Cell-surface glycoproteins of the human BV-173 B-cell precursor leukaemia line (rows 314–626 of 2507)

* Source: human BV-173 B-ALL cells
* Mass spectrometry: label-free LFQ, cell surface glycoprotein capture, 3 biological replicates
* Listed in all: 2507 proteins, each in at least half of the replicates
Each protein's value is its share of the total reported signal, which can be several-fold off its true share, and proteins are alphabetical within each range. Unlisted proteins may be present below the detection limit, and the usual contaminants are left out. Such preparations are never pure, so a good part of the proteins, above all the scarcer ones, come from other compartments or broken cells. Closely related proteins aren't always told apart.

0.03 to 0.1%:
ATP-binding cassette sub-family D member 3 (ABCD3); ATP-binding cassette sub-family F member 2 (ABCF2); Acetyl-CoA acetyltransferase, mitochondrial (ACAT1); Mitochondrial inner membrane m-AAA protease component AFG3L2 (AFG3L2); Delta-1-pyrroline-5-carboxylate synthase (ALDH18A1); Fructose-bisphosphate aldolase A (ALDOA); Annexin A2 (ANXA2/ANXA2P2); Adipocyte plasma membrane-associated protein (APMAP); ADP-ribosylation factor 1 (ARF1/ARF3).
ADP-ribosylation factor 5 (ARF5); Argininosuccinate synthase (ASS1); Tyrosine-protein kinase BAZ1B (BAZ1B); D-beta-hydroxybutyrate dehydrogenase, mitochondrial (BDH1); Butyrophilin subfamily 2 member A1 (BTN2A1); Calumenin (CALU); PAT complex subunit CCDC47 (CCDC47); Mitochondrial potassium channel (CCDC51); T-complex protein 1 subunit beta (CCT2).
T-complex protein 1 subunit delta (CCT4); T-complex protein 1 subunit epsilon (CCT5); T-complex protein 1 subunit zeta (CCT6A); Cyclin-dependent kinase 1 (CDK1); Cell surface hyaluronidase CEMIP2 (CEMIP2); Cofilin-1 (CFL1); Cytoskeleton-associated protein 4 (CKAP4); Coatomer subunit alpha (COPA); Coatomer subunit beta (COPB1).
Coatomer subunit gamma-1 (COPG1); Cytochrome c oxidase subunit 6C (COX6C); C-terminal-binding protein 1 (CTBP1); Dipeptidyl peptidase 1 (CTSC); Probable ATP-dependent RNA helicase DDX17 (DDX17); ATP-dependent RNA helicase DDX24 (DDX24); ATP-dependent RNA helicase DDX3X (DDX3X/DDX3Y); DENN domain-containing protein 3 (DENND3); ATP-dependent RNA helicase DHX15 (DHX15).
ATP-dependent RNA helicase A (DHX9); Dihydrolipoyllysine-residue acetyltransferase component of pyruvate dehydrogenase complex, mitochondrial (DLAT); 116 kDa U5 small nuclear ribonucleoprotein component (EFTUD2); Eukaryotic translation initiation factor 3 subunit B (EIF3B); Eukaryotic translation initiation factor 3 subunit C (EIF3C/EIF3CL); Embigin (EMB); ER membrane protein complex subunit 1 (EMC1); Ephrin type-B receptor 4 (EPHB4); Endoplasmic reticulum-Golgi intermediate compartment protein 1 (ERGIC1).
Erlin-2 (ERLIN2); Protein EVI2B (EVI2B); Phenylalanine--tRNA ligase alpha subunit (FARSA); Phenylalanine--tRNA ligase beta subunit (FARSB); Filamin-A (FLNA); Leucine-rich repeat transmembrane protein FLRT3 (FLRT3); Trifunctional purine biosynthetic protein adenosine-3 (GART); Stalled ribosome sensor GCN1 (GCN1); Gem-associated protein 5 (GEMIN5).
Glutamine--fructose-6-phosphate aminotransferase [isomerizing] 1 (GFPT1); GTP-binding protein 4 (GTPBP4); Histone H1.5 (H1-5); Trifunctional enzyme subunit alpha, mitochondrial (HADHA); Trifunctional enzyme subunit beta, mitochondrial (HADHB); Host cell factor 1 (HCFC1); HLA class II histocompatibility antigen, DP beta 1 chain (HLA-DPB1); Heterogeneous nuclear ribonucleoprotein A0 (HNRNPA0); Heterogeneous nuclear ribonucleoprotein A1 (HNRNPA1/HNRNPA1L2).
Heterogeneous nuclear ribonucleoprotein A3 (HNRNPA3); Heterogeneous nuclear ribonucleoprotein F (HNRNPF); Heterogeneous nuclear ribonucleoprotein L (HNRNPL); Heterochromatin protein 1-binding protein 3 (HP1BP3); Peroxisomal multifunctional enzyme type 2 (HSD17B4); Putative heat shock protein HSP 90-beta 2 (HSP90AB2P); E3 ubiquitin-protein ligase HUWE1 (HUWE1); Isocitrate dehydrogenase [NADP], mitochondrial (IDH2); Immunoglobulin superfamily member 8 (IGSF8).
DNA-binding protein Ikaros (IKZF1); Lysine--tRNA ligase (KARS1); Galectin-3-binding protein (LGALS3BP); Vesicular integral-membrane protein VIP36 (LMAN2); Lon protease homolog, mitochondrial (LONP1); Putative RNA-binding protein Luc7-like 2 (LUC7L2); Methionine--tRNA ligase, cytoplasmic (MARS1); DNA replication licensing factor MCM5 (MCM5); Metastasis-associated protein MTA2 (MTA2).
C-1-tetrahydrofolate synthase, cytoplasmic (MTHFD1); Myosin light polypeptide 6 (MYL6); Unconventional myosin-Ib (MYO1B); BOS complex subunit NCLN (NCLN); NADH dehydrogenase [ubiquinone] iron-sulfur protein 2, mitochondrial (NDUFS2); NADH dehydrogenase [ubiquinone] iron-sulfur protein 3, mitochondrial (NDUFS3); Neuropilin-1 (NRP1); RNA cytosine C(5)-methyltransferase NSUN2 (NSUN2); Nucleobindin-1 (NUCB1).
Nucleobindin-2 (NUCB2); Nuclear pore membrane glycoprotein 210 (NUP210); Nuclear pore complex protein Nup93 (NUP93); Proton-activated chloride channel (PACC1); Poly(rC)-binding protein 1 (PCBP1); Protein RRP5 homolog (PDCD11); Protein disulfide-isomerase A4 (PDIA4); Sister chromatid cohesion protein PDS5 homolog A (PDS5A); Sister chromatid cohesion protein PDS5 homolog B (PDS5B).
Profilin-1 (PFN1); Serine/threonine-protein phosphatase PGAM5, mitochondrial (PGAM5); Phosphoglycerate kinase 1 (PGK1); Glucosidase 2 subunit beta (PRKCSH); Pre-mRNA-processing factor 40 homolog A (PRPF40A); Pre-mRNA-processing factor 6 (PRPF6); 26S proteasome non-ATPase regulatory subunit 3 (PSMD3); Polypyrimidine tract-binding protein 1 (PTBP1); Pumilio homolog 3 (PUM3).
Glutamine--tRNA ligase (QARS1); Ras-related protein Rab-1B (RAB1B); Ras-related protein Rab-2A (RAB2A); DNA repair protein RAD50 (RAD50); RNA-binding protein 25 (RBM25); Reticulocalbin-1 (RCN1); E3 ubiquitin-protein ligase RNF213 (RNF213); Large ribosomal subunit protein eL15 (RPL15); Large ribosomal subunit protein eL30 (RPL30).
Large ribosomal subunit protein eL31 (RPL31); Large ribosomal subunit protein eL32 (RPL32); Large ribosomal subunit protein eL6 (RPL6); Large ribosomal subunit protein uL2 (RPL8); Small ribosomal subunit protein eS12 (RPS12); Small ribosomal subunit protein uS15 (RPS13); Small ribosomal subunit protein eS24 (RPS24); RRP12-like protein (RRP12); Protein scribble homolog (SCRIB).
Succinate dehydrogenase [ubiquinone] flavoprotein subunit, mitochondrial (SDHA); Serpin H1 (SERPINH1); Splicing factor 3B subunit 3 (SF3B3); Sideroflexin-1 (SFXN1); Sodium-dependent phosphate transporter 1 (SLC20A1); Tricarboxylate transport protein, mitochondrial (SLC25A1); Mitochondrial 2-oxoglutarate/malate carrier protein (SLC25A11); Electrogenic aspartate/glutamate antiporter SLC25A12, mitochondrial (SLC25A12); Solute carrier family 2, facilitated glucose transporter member 3 (SLC2A3).
Proton-coupled zinc antiporter SLC30A1 (SLC30A1); Choline transporter-like protein 2 (SLC44A2); Sodium-dependent multivitamin transporter (SLC5A6); Y+L amino acid transporter 2 (SLC7A6); Sodium/hydrogen exchanger 1 (SLC9A1); Small cell adhesion glycoprotein (SMAGP); SWI/SNF-related matrix-associated actin-dependent regulator of chromatin subfamily A member 4 (SMARCA4); Small nuclear ribonucleoprotein Sm D1 (SNRPD1); Spectrin alpha chain, non-erythrocytic 1 (SPTAN1).
Serine/arginine repetitive matrix protein 1 (SRRM1); Serine/arginine repetitive matrix protein 2 (SRRM2); Translocon-associated protein subunit alpha (SSR1); SUN domain-containing protein 2 (SUN2); FACT complex subunit SPT16 (SUPT16H); Heterogeneous nuclear ribonucleoprotein Q (SYNCRIP); TBC1 domain family member 15 (TBC1D15); Very-long-chain enoyl-CoA reductase (TECR); Transcription factor A, mitochondrial (TFAM).
Thyroid hormone receptor-associated protein 3 (THRAP3); Talin-1 (TLN1); Transmembrane emp24 domain-containing protein 10 (TMED10); Transmembrane protein 154 (TMEM154); E3 ubiquitin-protein ligase TRIM33 (TRIM33); CCA tRNA nucleotidyltransferase 1, mitochondrial (TRNT1); Ubiquitin-like modifier-activating enzyme 1 (UBA1); UDP-glucose:glycoprotein glucosyltransferase 1 (UGGT1); Transitional endoplasmic reticulum ATPase (VCP).
Non-selective voltage-gated ion channel VDAC1 (VDAC1); 14-3-3 protein theta (YWHAQ).

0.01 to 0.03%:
Aconitate hydratase, mitochondrial (ACO2); Alpha-actinin-4 (ACTN4); Disintegrin and metalloproteinase domain-containing protein 17 (ADAM17); Activity-dependent neuroprotector homeobox protein (ADNP); Aminoacyl tRNA synthase complex-interacting multifunctional protein 2 (AIMP2); DNA repair nuclease/redox regulator APEX1 (APEX1); Rho guanine nucleotide exchange factor 2 (ARHGEF2); Autophagy-related protein 9A (ATG9A); Bifunctional purine biosynthesis protein ATIC (ATIC); Serine-protein kinase ATM (ATM); Plasma membrane calcium-transporting ATPase 4 (ATP2B4); B-cell receptor-associated protein 31 (BCAP31); Tyrosine-protein kinase BTK (BTK); T-complex protein 1 subunit eta (CCT7); Leukocyte surface antigen CD53 (CD53); B-cell differentiation antigen CD72 (CD72); T-cell surface protein tactile (CD96); Chromosome transmission fidelity protein 18 homolog (CHTF18); Metal transporter CNNM4 (CNNM4); Coronin-1A (CORO1A); Cytochrome c oxidase subunit 5B, mitochondrial (COX5B); Cytochrome c oxidase subunit 7C, mitochondrial (COX7C); ATP-dependent RNA helicase DDX18 (DDX18); ATP-dependent RNA helicase DDX19A (DDX19A); 2,4-dienoyl-CoA reductase [(3E)-enoyl-CoA-producing], mitochondrial (DECR1); DnaJ homolog subfamily A member 1 (DNAJA1); Dedicator of cytokinesis protein 2 (DOCK2).
Dedicator of cytokinesis protein 8 (DOCK8); Enoyl-CoA hydratase, mitochondrial (ECHS1); Elongation factor 1-delta (EEF1D); Ephrin-B1 (EFNB1); Ephrin-B2 (EFNB2); Eukaryotic translation initiation factor 3 subunit F (EIF3F); Eukaryotic translation initiation factor 3 subunit I (EIF3I); Eukaryotic initiation factor 4A-III (EIF4A3); Eukaryotic translation initiation factor 4 gamma 1 (EIF4G1); Endoplasmic reticulum aminopeptidase 1 (ERAP1); Endoplasmic reticulum aminopeptidase 2 (ERAP2); ERO1-like protein alpha (ERO1A); Extended synaptotagmin-2 (ESYT2); Protein flightless-1 homolog (FLII); Flotillin-1 (FLOT1); Flotillin-2 (FLOT2); Fibronectin (FN1); Polypeptide N-acetylgalactosaminyltransferase 1 (GALNT1); Gamma-glutamyl hydrolase (GGH); Histone deacetylase 1 (HDAC1); High mobility group protein B1 (HMGB1); Heterogeneous nuclear ribonucleoprotein D0 (HNRNPD); Heterogeneous nuclear ribonucleoprotein H3 (HNRNPH3); Heterogeneous nuclear ribonucleoprotein K (HNRNPK); Very-long-chain 3-oxoacyl-CoA reductase (HSD17B12); Insulin-like growth factor 2 mRNA-binding protein 3 (IGF2BP3); Immunoglobulin lambda-like polypeptide 1 (IGLL1).
Interleukin-1 receptor accessory protein (IL1RAP); Interleukin enhancer-binding factor 3 (ILF3); Phosphatidylinositol 3,4,5-trisphosphate 5-phosphatase 1 (INPP5D); Cytosol aminopeptidase (LAP3); Plastin-2 (LCP1); Galectin-9 (LGALS9); Lamin-B2 (LMNB2); Volume-regulated anion channel subunit LRRC8A (LRRC8A); Cation-dependent mannose-6-phosphate receptor (M6PR); Mannosyl-oligosaccharide 1,2-alpha-mannosidase IA (MAN1A1); Lysosomal alpha-mannosidase (MAN2B1); Microtubule-associated protein RP/EB family member 2 (MAPRE2); DNA replication licensing factor MCM2 (MCM2); DNA replication licensing factor MCM3 (MCM3); Lactadherin (MFGE8); Matrix metalloproteinase-14 (MMP14); Mannosyl-oligosaccharide glucosidase (MOGS); Unconventional myosin-XVIIIa (MYO18A); Unconventional myosin-Ig (MYO1G); N-alpha-acetyltransferase 15, NatA auxiliary subunit (NAA15); Nicotinamide phosphoribosyltransferase (NAMPT); NADH dehydrogenase [ubiquinone] 1 alpha subcomplex subunit 10, mitochondrial (NDUFA10); Protein Niban 3 (NIBAN3); Protein NipSnap homolog 1 (NIPSNAP1); Nuclear pore complex protein Nup133 (NUP133); Nuclear pore complex protein Nup205 (NUP205); Nuclear pore complex protein Nup214 (NUP214).
2-oxoglutarate dehydrogenase complex component E1 (OGDH); Bifunctional phosphoribosylaminoimidazole carboxylase/phosphoribosylaminoimidazole succinocarboxamide synthetase (PAICS); Poly(rC)-binding protein 2 (PCBP2); PDZ and LIM domain protein 1 (PDLIM1); Pescadillo homolog (PES1); ATP-dependent 6-phosphofructokinase, muscle type (PFKM); Plexin-B1 (PLXNB1); Peptidyl-prolyl cis-trans isomerase B (PPIB); Serine/threonine-protein phosphatase PP1-alpha catalytic subunit (PPP1CA); Peroxiredoxin-4 (PRDX4); Pre-mRNA-processing factor 19 (PRPF19); 26S proteasome regulatory subunit 7 (PSMC2); 26S proteasome non-ATPase regulatory subunit 2 (PSMD2); Ras-related protein Rab-10 (RAB10); Ras-related protein Rab-7a (RAB7A); Ras-related protein Rap-1A (RAP1A); Retinoblastoma-associated protein (RB1); Histone-binding protein RBBP4 (RBBP4); RNA-binding protein 14 (RBM14); RNA-binding protein 39 (RBM39); Protein RCC2 (RCC2); Raftlin (RFTN1); Large ribosomal subunit protein eL34 (RPL34); Large ribosomal subunit protein eL36 (RPL36); Large ribosomal subunit protein P1 (RPLP1); Small ribosomal subunit protein uS2 (RPSA); Ribosomal L1 domain-containing protein 1 (RSL1D1).
RuvB-like 1 (RUVBL1); RuvB-like 2 (RUVBL2); Protein S100-A9 (S100A9); Secretory carrier-associated membrane protein 3 (SCAMP3); Lysosome membrane protein 2 (SCARB2); Protein SDA1 homolog (SDAD1); Stromal cell-derived factor 2-like protein 1 (SDF2L1); Protein transport protein Sec61 subunit alpha isoform 1 (SEC61A1); Splicing factor, proline- and glutamine-rich (SFPQ); Signaling lymphocytic activation molecule (SLAMF1); Solute carrier family 12 member 6 (SLC12A6); Reduced folate transporter (SLC19A1); Sodium-coupled neutral amino acid symporter 2 (SLC38A2); Metal cation symporter ZIP14 (SLC39A14); Structural maintenance of chromosomes protein 4 (SMC4); Synaptosomal-associated protein 23 (SNAP23); Staphylococcal nuclease domain-containing protein 1 (SND1); Small nuclear ribonucleoprotein Sm D2 (SNRPD2); Small nuclear ribonucleoprotein Sm D3 (SNRPD3); Mitochondrial inner membrane m-AAA protease component paraplegin (SPG7); Signal recognition particle subunit SRP68 (SRP68); FACT complex subunit SSRP1 (SSRP1); Thromboxane A2 receptor (TBXA2R); Mitochondrial import inner membrane translocase subunit TIM44 (TIMM44); Transketolase (TKT); Transmembrane 9 superfamily member 3 (TM9SF3); Transmembrane emp24 domain-containing protein 7 (TMED7).
Transmembrane protein 43 (TMEM43); Tumor necrosis factor receptor superfamily member 13C (TNFRSF13C); Mitochondrial import receptor subunit TOM70 (TOMM70); Trophoblast glycoprotein (TPBG); Nucleoprotein TPR (TPR); tRNA methyltransferase 10 homolog C (TRMT10C); Transient receptor potential cation channel subfamily M member 7 (TRPM7); Tubulin--tyrosine ligase-like protein 12 (TTLL12); Thioredoxin domain-containing protein 5 (TXNDC5); Splicing factor U2AF 35 kDa subunit (U2AF1); U2 snRNP-associated SURP motif-containing protein (U2SURP); E3 ubiquitin-protein ligase UBR4 (UBR4); Regulator of nonsense transcripts 1 (UPF1); 14-3-3 protein zeta/delta (YWHAZ).